Human HEK293T lysate proteins captured by a HER2 C-terminal proline-rich tail peptide versus a leucine-substituted control

Receptor tyrosine kinase tails carry proline-rich motifs (PRMs) that can engage SH3- and WW-domain proteins independently of receptor phosphorylation. A biotinylated, tyrosine-free peptide from the PRM-containing C-terminal tail of HER2 (ERBB2) was immobilised on streptavidin beads and incubated with lysate from serum-grown HEK293T cells; the study's HEK293T line stably expresses FGFR2. The control peptide carries leucines in place of the motif prolines, which prevents the polyproline II conformation needed for recognition.

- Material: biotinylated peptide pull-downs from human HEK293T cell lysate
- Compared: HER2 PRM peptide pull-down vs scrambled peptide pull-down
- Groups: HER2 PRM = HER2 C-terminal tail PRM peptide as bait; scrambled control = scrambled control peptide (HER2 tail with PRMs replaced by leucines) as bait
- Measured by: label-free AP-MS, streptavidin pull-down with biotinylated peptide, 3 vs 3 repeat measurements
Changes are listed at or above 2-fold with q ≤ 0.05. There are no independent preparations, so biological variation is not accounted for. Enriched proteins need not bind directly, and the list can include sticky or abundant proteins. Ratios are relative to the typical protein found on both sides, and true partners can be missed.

Of 988 proteins compared, 4 were enriched.

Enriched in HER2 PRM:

| gene name | accession | protein | factor | replicates agreeing | q |
| --- | --- | --- | --- | --- | --- |
| TCOF1 | Q13428 | Treacle protein | 12x | 3/3 | 0.03 |
| SPECC1L | Q69YQ0 | Cytospin-A | 3.5x | 3/3 | 0.01 |
| MPDZ | O75970 | Multiple PDZ domain protein | 2.7x | 3/3 | 0.03 |
| POLDIP3 | Q9BY77 | Polymerase delta-interacting protein 3 | 2.7x | 3/3 | 0.01 |

A small set of proteins passed the test for enrichment on the HER2 PRM peptide over its control. The strongest is treacle (TCOF1), a nucleolar ribosome-biogenesis scaffold with long low-complexity stretches; others include the cytoskeletal linker SPECC1L, the PDZ scaffold MPDZ and POLDIP3. Binding to an immobilised peptide in lysate does not show that these proteins associate with full-length HER2 in cells.